## Kinetochore-Ndc80 subunit Spc24 (RHTO_02853) in Rhodotorula toruloides

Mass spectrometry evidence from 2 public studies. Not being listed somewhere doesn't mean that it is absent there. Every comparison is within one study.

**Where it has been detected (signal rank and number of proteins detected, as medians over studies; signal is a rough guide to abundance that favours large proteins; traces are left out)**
cultured cells | #1300 of 2000 (1 study)

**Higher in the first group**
adapted strain with 20 mmol/L H2O2 (171 h) vs parental strain without H2O2 (168 h), both in late stationary phase — Rhodotorula toruloides cells grown on xylose in batch bioreactors — 1.9x (n=3)

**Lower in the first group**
168 h late stationary phase vs 48 h exponential phase — Rhodotorula toruloides cells grown on xylose in batch bioreactors — 2.8x (n=3)